## CCDC80 protein (CCDC80), Bos taurus [A5PKA3]

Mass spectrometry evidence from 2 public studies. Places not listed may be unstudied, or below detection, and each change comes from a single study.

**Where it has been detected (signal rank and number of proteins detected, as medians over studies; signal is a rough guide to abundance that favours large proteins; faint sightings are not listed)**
• granulosa cells	#2500 of 4100 (1 study)

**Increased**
• TNFα/IL-6/sIL-6R cytokines vs untreated [culture medium of knee articular cartilage explants from 1-2-week-old calves]: 2.2x (n=3)
• mechanical injury vs uninjured [culture medium of knee articular cartilage explants from 1-2-week-old calves]: 4.5x (n=3)
• injury plus cytokines vs untreated [culture medium of knee articular cartilage explants from 1-2-week-old calves]: 11x (n=3)